## ENPP2 – Ectonucleotide pyrophosphatase/phosphodiesterase 2 in Equus caballus [F6Z7X8]

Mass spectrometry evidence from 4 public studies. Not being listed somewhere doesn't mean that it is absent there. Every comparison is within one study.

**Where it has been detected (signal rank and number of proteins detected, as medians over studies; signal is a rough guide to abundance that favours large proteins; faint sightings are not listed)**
* seminal plasma	#95 of 550 (1 study)
* articular cartilage	#910 of 3000 (1 study)
* deep digital flexor tendon	#2600 of 3900 (1 study)
* superficial digital flexor tendon	#3100 of 4600 (1 study)

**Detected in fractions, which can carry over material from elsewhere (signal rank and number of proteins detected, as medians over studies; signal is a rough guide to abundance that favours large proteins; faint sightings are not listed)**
* blood plasma, depleted of abundant proteins	#130 of 930 (1 study)